Title: Yersinia pestis dacA (Serine-type D-Ala-D-Ala carboxypeptidase)

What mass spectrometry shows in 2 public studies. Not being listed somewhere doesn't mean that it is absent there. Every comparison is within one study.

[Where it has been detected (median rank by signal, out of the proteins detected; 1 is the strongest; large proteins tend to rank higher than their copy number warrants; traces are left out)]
cultured cells	#160 of 1600 (1 study)
flea proventriculus (Yersinia pestis with Xenopsylla cheopis)	#400 of 1300 (1 study)

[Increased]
Yersinia pestis KIM10+ grown in LB broth at 37 °C to mid-exponential phase; hdfR deletion vs wild type, grown at 37 °C: 2x (n=5)